acadl, Long-chain specific acyl-CoA dehydrogenase, mitochondrial in Danio rerio

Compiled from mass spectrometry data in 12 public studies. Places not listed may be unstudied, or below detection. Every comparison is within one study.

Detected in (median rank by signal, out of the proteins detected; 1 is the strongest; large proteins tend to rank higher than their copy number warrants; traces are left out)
* ventricle — no. 230 of 5000 (1 study)
* gastrointestinal tract — no. 170 of 1700 (1 study)
* atrium — no. 300 of 5300 (1 study)
* liver — no. 340 of 3000 (2 studies, 320 to 360)
* PAC2 cells — no. 550 of 6400 (1 study)
* heart — no. 270 of 1200 (1 study)
* gut — no. 180 of 480 (1 study)
* larva — no. 900 of 6000 (1 study)
* heart atrium — no. 390 of 830 (1 study)
* larval trunk — no. 1100 of 5700 (1 study)
* endothelial cells — no. 1000 of 2000 (1 study)
* sperm — no. 2500 of 4700 (1 study)

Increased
* day 28 (late stationary phase) vs day 4 (early exponential phase) [zebrafish PAC2 embryonic cell line cultured cells]: 1.6x (n=3)
* day 18 (early stationary phase) vs day 7 (mid-exponential phase) [zebrafish PAC2 embryonic cell line cultured cells]: 1.7x (n=3)